# Uncharacterized protein ZK632.9 (ZK632.9) in Caenorhabditis elegans [P34654]

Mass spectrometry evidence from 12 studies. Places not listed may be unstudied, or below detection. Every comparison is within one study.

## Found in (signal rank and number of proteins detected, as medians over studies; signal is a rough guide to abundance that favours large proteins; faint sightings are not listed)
- whole worm | #140 of 1400 (1 study)
- whole organism | #800 of 3800 (3 studies, 650 to 2700)
- whole body | #1000 of 5100 (5 studies, 650 to 1400)
- whole animal | #1900 of 4300 (1 study)
- dauer larva | #2200 of 3100 (1 study)

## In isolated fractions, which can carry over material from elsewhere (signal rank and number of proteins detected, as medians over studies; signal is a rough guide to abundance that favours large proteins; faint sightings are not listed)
- whole-animal lysate, soluble fraction | #770 of 4000 (1 study)

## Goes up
- whole adult C. elegans worms | day 5 vs day 1 of adulthood, wild type | 5-fold (n=4)